SERPINE1 Plasminogen activator inhibitor 1, Bos taurus

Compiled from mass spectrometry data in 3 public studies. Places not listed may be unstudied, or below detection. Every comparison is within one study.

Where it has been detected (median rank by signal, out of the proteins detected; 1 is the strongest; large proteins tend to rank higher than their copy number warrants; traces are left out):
  myoblasts	no. 1200 of 4800 (1 study)
  granulosa cells	no. 1500 of 4100 (1 study)

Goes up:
  culture medium of knee articular cartilage explants from 1-2-week-old calves | TNFα/IL-6/sIL-6R cytokines vs untreated | 4.1× (n=3)
  culture medium of knee articular cartilage explants from 1-2-week-old calves | mechanical injury vs uninjured | 2.8× (n=3)
  culture medium of knee articular cartilage explants from 1-2-week-old calves | injury plus cytokines vs untreated | 11× (n=3)
  culture medium of knee articular cartilage explants from 1-2-week-old calves | dexamethasone vs untreated | 6.2× (n=3); this study has 3 more such comparisons

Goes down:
  primary bovine myoblast lines derived from skeletal muscle and expanded in culture | conventional differentiation medium vs undifferentiated myoblasts in myoblast medium | 2.8× (n=2)